**ACBD5 (Acyl-CoA-binding domain-containing protein 5), Bos taurus**

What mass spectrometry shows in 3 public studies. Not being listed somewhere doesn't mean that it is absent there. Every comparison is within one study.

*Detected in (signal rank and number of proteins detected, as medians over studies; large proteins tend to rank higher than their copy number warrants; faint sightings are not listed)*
• kidney [#580 of 5200 (1 study)]
• testis [#1600 of 4400 (1 study)]
• granulosa cells [#2300 of 4100 (1 study)]